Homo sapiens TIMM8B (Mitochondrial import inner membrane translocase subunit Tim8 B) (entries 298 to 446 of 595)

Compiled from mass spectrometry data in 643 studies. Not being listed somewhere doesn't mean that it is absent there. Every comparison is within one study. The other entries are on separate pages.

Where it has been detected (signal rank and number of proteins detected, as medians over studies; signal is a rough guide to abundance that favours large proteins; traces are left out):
colon: no. 3400 of 5800 (2 studies, 3300 to 3600)
peripheral blood leukemia cells: no. 3400 of 5600 (3 studies, 2800 to 3900)
HT-29 cells: no. 4300 of 9100 (3 studies, 4200 to 4900)
DKFZ-BT66 cells: no. 3400 of 5700 (1 study)
AGS cells: no. 3600 of 6400 (2 studies, 3200 to 4100)
cancer cell lines: no. 3900 of 7300 (1 study)
A1847 cells: no. 3000 of 4400 (1 study)
AsPC-1 cells: no. 3700 of 6700 (1 study)
neural stem cells: no. 4200 of 8400 (2 studies, 1600 to 6800)
hTERT RPE-1 cells: no. 3900 of 7100 (3 studies, 1900 to 4000)
pelvis: no. 3400 of 5400 (1 study)
esophagus: no. 3600 of 6000 (1 study)
BE(2)-C cells: no. 3400 of 5400 (2 studies, 1800 to 5100)
hepatic stellate cells: no. 3800 of 6400 (1 study)
colon mucosa: no. 3300 of 4900 (1 study)
cerebral organoids: no. 3700 of 6100 (4 studies, 1900 to 5400)
GP2d cells: no. 3700 of 6200 (1 study)
A549-ACE2 cells (Homo sapiens with Severe acute respiratory syndrome-related coronavirus): no. 3600 of 5700 (1 study)
cortical organoids: no. 3300 of 4900 (1 study)
medulloblastoma tumor: no. 4300 of 8300 (1 study)
iPSC-derived neural cells: no. 4300 of 8300 (1 study)
SW620 cells: no. 3300 of 4900 (2 studies, 1700 to 4900)
fibroblasts (Homo sapiens with Human betaherpesvirus 5): no. 4000 of 6900 (1 study)
breast: no. 3900 of 6600 (2 studies, 3700 to 4100)
Caco-2 cells: no. 3700 of 6000 (4 studies, 2300 to 4700)
LM3 cells: no. 3500 of 5300 (1 study)
kidney tubulointerstitium: no. 4000 of 6800 (1 study)
double-positive cells: no. 3700 of 5800 (1 study)
induced neurons: no. 4300 of 7600 (3 studies, 3500 to 5000)
LS1034 cells: no. 4400 of 7900 (1 study)
MCF-7 cells: no. 4400 of 7800 (7 studies, 2200 to 5900)
iPSC-derived retinal pigment epithelium: no. 4300 of 7600 (1 study)
liver spheroids: no. 3800 of 5900 (1 study)
neurons: no. 3800 of 5800 (1 study)
Huh7 cells (Homo sapiens with Severe acute respiratory syndrome coronavirus 2): no. 3900 of 5900 (2 studies, 2900 to 4800)
cerebral cortex: no. 3700 of 5500 (1 study)
substantia nigra: no. 3600 of 5200 (1 study)
prefrontal cortex: no. 4700 of 8500 (1 study)
colon cancer cells: no. 4000 of 6100 (1 study)
D283 Med cells: no. 5000 of 9600 (1 study)
SK-MEL-2 cells: no. 4100 of 6600 (1 study)
BLM cells: no. 4500 of 7700 (1 study)
iPSC-derived midbrain progenitor cells: no. 4200 of 6700 (1 study)
LM2 cells: no. 4400 of 7100 (1 study)
A549-hACE2 cells: no. 4300 of 6700 (1 study)
NCI-H2030 cells: no. 4200 of 6200 (1 study)
BT-20 cells: no. 4800 of 8100 (1 study)
T-REx-293 cells: no. 5100 of 8900 (1 study)
foreskin fibroblasts: no. 4600 of 7200 (1 study)
KYSE-270 cells: no. 4900 of 8300 (1 study)
TEX cells: no. 4500 of 6800 (1 study)
SKOV3-IP1 cells: no. 4300 of 6300 (1 study)
ARPE-19 cells: no. 5000 of 8300 (1 study)
metastatic pancreatic ductal adenocarcinoma tumor: no. 4600 of 7000 (1 study)
NALM-6 cells: no. 5000 of 8100 (1 study)
Flp-In T-REx 293 cells: no. 5000 of 8300 (1 study)
glioblastoma: no. 4400 of 6400 (3 studies, 1400 to 4500)
LPS141 cells: no. 4500 of 6600 (1 study)
293T cells: no. 4800 of 7600 (1 study)
breast tumor: no. 4600 of 6700 (1 study)
RC-K8 cells: no. 5000 of 7800 (1 study)
OVCAR-8 cells: no. 4600 of 6600 (1 study)
293T cells (Homo sapiens with Severe acute respiratory syndrome coronavirus 2): no. 4900 of 7600 (1 study)
NCI-H929 cells: no. 5300 of 8500 (1 study)
A549-hACE2 cells (Homo sapiens with Severe acute respiratory syndrome coronavirus 2): no. 4700 of 6700 (1 study)
SK-MEL-28 cells: no. 6000 of 11000 (1 study)
Calu-3 cells (Homo sapiens with Severe acute respiratory syndrome coronavirus 2): no. 5000 of 7400 (1 study)
Calu-3 cells: no. 5000 of 7400 (1 study)
SW1990 cells: no. 4800 of 7000 (1 study)
iPSC-derived dopaminergic neurons: no. 5400 of 8800 (1 study)
SU.86.86 cells: no. 5300 of 7900 (1 study)
PSN1 cells: no. 5900 of 8900 (1 study)
NCI-H660 cells: no. 6200 of 9500 (1 study)
kidney tubular epithelial cells: no. 6300 of 9200 (1 study)
1321N1 cells: no. 6900 of 11000 (1 study)

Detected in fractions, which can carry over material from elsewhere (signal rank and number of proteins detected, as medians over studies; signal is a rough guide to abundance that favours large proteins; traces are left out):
HL-60 cells, nucleus: no. 180 of 1900 (1 study)
HAP1 cells, mitochondria: no. 240 of 2700 (1 study)
HEK293T cells, mitochondria: no. 280 of 2700 (2 studies, 110 to 460)
HEK293 cells, nucleoplasm: no. 340 of 4000 (1 study)
HEK293 cells, Sarkosyl-soluble fraction: no. 460 of 3300 (1 study)
neuroblastoma xenograft, plasma membrane: no. 590 of 4500 (1 study)
MDA-MB-231 cells, membranes: no. 570 of 4300 (1 study)
HEK293 cells, mitochondria: no. 530 of 3100 (6 studies, 62 to 2000)
Kelly cells, plasma membrane: no. 580 of 3400 (1 study)
induced pluripotent stem cells, mitochondria-enriched membranes: no. 580 of 3300 (1 study)
KBM-7 cells, chromatin: no. 760 of 3200 (1 study)
K562 cells, mitochondria insoluble fraction: no. 740 of 2700 (1 study)
MDA-MB-231 cells, nucleus: no. 1200 of 4600 (1 study)

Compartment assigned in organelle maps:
mitochondrion: Flp-In 293 cells, MRC-5 cells, fibroblasts, HFFF2 cells, U2OS cells, liver, HEK293 cells, SGBS adipocytes, THP-1 cells, iNeurons, iPSC-CMs, A549 cells

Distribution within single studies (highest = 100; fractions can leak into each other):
bone cancer cell lines 100, prostate cancer cell lines 95, haematopoietic and lymphoid cancer cell lines 77, esophagus cancer cell lines 70, down to thyroid cancer cells 32
SK-BR-3 cells 100, HCC1937 cells 63, BT-549 cells 60, HCC1954 cells 57, down to MCF7 cells 34
CAL-51 cells 100, T47D cells 90, SUM149PT cells 72, MDA-MB-157 cells 52, down to MCF7 cells 30
induced pluripotent stem cells 100, neural progenitor cells 31, cortical neurons 26
induced pluripotent stem cells 100, embryoid bodies 71, foreskin fibroblasts 42
RKO cells 100, induced pluripotent stem cells 80, HT-29 cells 25
ECRF24 cells 100, Caki-1 cells 54, ACHN cells 46, A-498 cells 38, down to Caki-2 cells 35
KG-1a cells 100, MV4-11 cells 86, U-937 cells 86, SKM-1 cells 85, down to UT-7 cells 21
SK-MEL-3 cells 100, SK-MEL-1 cells 92, G-361 cells 88, SH-4 cells 73, down to A375 cells 28
697 cells 100, ALL-PO cells 90, A3 cells 81, KARPAS-45 cells 81, down to TALL-104 cells 34
HEK293T cells 100, Jurkat cells 71, CAL-33 cells 28, SK-N-AS cells 17
NCI-H2030 cells 100, NCI-H1975 cells 98, SK-MEL-147 cells 74, BLM cells 50, down to MCF7 cells 19
MIA PaCa-2 cells 100, AsPC-1 cells 86, HPAC cells 36, SW1990 cells 35, down to Panc 10.05 cells 17
fractions of MDA-MB-231 cells: motile vesicles 100, blebbisomes 41, large extracellular vesicles 26

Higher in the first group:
human A1847 ovarian cancer cells | thalidomide-degrader-resistant vs parental | 3.6-fold (n=4)
human A375 melanoma cells | A922500 (DGAT1 inhibitor, 72 h) vs untreated | 4.2-fold (n=3)
human A375 melanoma cells | gemcitabine (20 nM, 24 h) vs untreated | 1.6-fold (n=3)
human A375 melanoma cells | vemurafenib (24 h) vs untreated | 1.8-fold (n=3)
human A673 Ewing sarcoma cells | 3D culture vs 2D adherent culture, control shGFP cells | 1.7-fold (n=3)
human ASC/TERT1 adipose-derived mesenchymal stem cells carrying a control shRNA vector | osteogenic induction for 14 days vs growth medium (day 0), control shRNA cells | 1.6-fold (n=3)
primary B cells isolated from human peripheral blood and cultured | EBV infection (2 days) vs uninfected | 3-fold (n=3)
primary B cells isolated from human peripheral blood and cultured | EBV infection (4 days) vs uninfected | 3.3-fold (n=3)
primary B cells isolated from human peripheral blood and cultured | EBV infection (7 days) vs uninfected | 3-fold (n=3)
primary B cells isolated from human peripheral blood and cultured | EBV infection (14 days) vs uninfected | 2.8-fold (n=3)
primary B cells isolated from human peripheral blood and cultured | EBV infection (28 days) vs uninfected | 2.3-fold (n=3)
human pluripotent stem cell-derived cardiac organoids | directed maturation protocol vs serum-free protocol | 1.7-fold (n=4)
adipocytes differentiated in culture from stromal vascular fraction cells of human subcutaneous adipose tissue | rosiglitazone vs solvent control | 5.2-fold (n=7)
human HCT116 cells | indisulam (24 h) vs DMSO | 1.5-fold (n=6)
left ventricular heart tissue of humans | Barth syndrome vs non-failing donors | 1.8-fold (n=13)
mitochondria isolated from human HEK293 cells | YME1L siRNA vs control siRNA, in wild type | 1.6-fold (n=3)
human HFF-1 foreskin fibroblasts | HCMV infection (72 h) vs mock, in ZAP knockout cells | 1.8-fold (n=4)
proliferative early-passage human IMR90 lung fibroblasts | hydrogen peroxide (2 h, lysed 24 h later) vs untreated | 1.5-fold (n=3)
human induced pluripotent stem cells 201B7 vs human dermal fibroblasts HDF1388 in culture | iPSC 201B7 vs parental dermal fibroblasts | 3.9-fold (n=3)
human Ff-I01 iPSCs differentiated into hepatocyte-like cells in 2D culture | day 17 of differentiation vs day 0 iPSCs | 1.4-fold (n=2)
human JMSU1 bladder cancer cells | erdafitinib-resistant vs parental | 1.7-fold (n=3)
human K562 chronic myeloid leukemia cells and their imatinib-resistant derivative ImR | imatinib-resistant ImR vs parental K562, both drug-free | 1.7-fold (n=4)
immortalized human KM155C25 skeletal muscle satellite cells | differentiation day 2 (48 h) vs proliferating myoblasts (day -1) | 1.4-fold (n=3)
immortalized human KM155C25 skeletal muscle satellite cells | differentiation day 3 (72 h) vs proliferating myoblasts (day -1) | 1.7-fold (n=3)
immortalized human KM155C25 skeletal muscle satellite cells | differentiation day 4 (96 h) vs proliferating myoblasts (day -1) | 1.7-fold (n=3)
fresh-frozen tumour tissue from patients with liver or bile duct cancers | hepatocellular carcinoma vs intrahepatic cholangiocarcinoma on normal liver | 2.4-fold (n=6)
human LNCaP prostate cancer cells vs human RWPE-1 benign prostate epithelial cells | LNCaP prostate cancer cells vs benign RWPE-1 cells, both in MEM | 6.7-fold (n=3)
human MCF-7 breast cancer cells | 3T3-L1A-derived extracellular vesicles (2 µg/ml, 48 h) vs untreated | 1.5-fold (n=9)
human PaTu-8902 pancreatic cancer cells | 5 uM brequinar (7 days) vs DMSO | 3.7-fold (n=3)
neurons differentiated from human pluripotent stem cells | fragile X syndrome vs control | quantified only in FXS (n=4)
laser-microdissected cells from formalin-fixed prostate tissue of a patient with signet ring cell carcinoma | signet ring carcinoma cells vs non-cancerous epithelial cells | 1.9-fold (n=3)
in vitro differentiated human SGBS adipocytes | 10 µM TBBPA vs DMSO (8 days) | 1.9-fold (n=4)
in vitro differentiated human SGBS adipocytes | 10 µM TBBPS vs DMSO (8 days) | 1.9-fold (n=4)
human SH-SY5Y neuroblastoma cells | differentiation for 10 days vs undifferentiated, wild type | 4.3-fold (n=3)
chromatin fraction of human U2OS cells | H2O2 (60 min) vs untreated | 2.4-fold (n=4)
human U2OS cells | EL133 vs Bardoxolone | 1.6-fold (n=4)
human umbilical vein endothelial cells (HUVEC) cultured under flow or static conditions | oscillatory shear stress vs static | 1.6-fold (n=4)
human WERI-RB1 retinoblastoma cells | etoposide-resistant WERI-ETOR vs parental WERI-RB1 | 2.1-fold (n=5)

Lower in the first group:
human 22Rv1 prostate cancer cells | PeS-9 (4 µM, 48 h) vs DMSO vehicle | 2.5-fold (n=3)
human A375 melanoma cells | auranofin vs untreated control | 1.6-fold (n=3)
BRAF-inhibitor-resistant human A375R melanoma cells selected with PLX4032 | CR-1-31-B (10 nM, 36 h) vs DMSO | 1.9-fold (n=4)
human A431 epidermoid carcinoma cells | gefitinib (48 h) vs untreated, both with BCL6 siRNA | 1.3-fold (n=3)
human A549-ACE2 cells | SARS-CoV-2 infection (24 h) vs mock | 2.1-fold (n=4)
human stem cell-derived lung alveolar type II epithelial cells | nsp15 K290A EndoU mutant vs wild-type SARS-CoV-2 (72 h) | 1.8-fold (n=3)
human C3A hepatocellular carcinoma cells | 3D culture vs 2D culture | 2.2-fold (n=3)
human Calu-3 lung adenocarcinoma cells | ancestral SARS-CoV-2 (7 days) vs UV-inactivated ancestral virus | 1.3-fold (n=3)